## Xenopus laevis habp4.S, Intracellular hyaluronan-binding protein 4.S [Q6NRY1]

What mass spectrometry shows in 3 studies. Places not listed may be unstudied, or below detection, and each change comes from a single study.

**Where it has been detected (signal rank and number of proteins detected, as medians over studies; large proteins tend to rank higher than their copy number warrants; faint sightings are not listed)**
oocytes	rank 290 of 5100 (1 study)
animal cap blastomeres	rank 270 of 740 (1 study)

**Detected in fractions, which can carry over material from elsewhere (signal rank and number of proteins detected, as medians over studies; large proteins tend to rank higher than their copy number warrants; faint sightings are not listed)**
egg extract, sucrose gradient fraction	rank 280 of 2000 (1 study)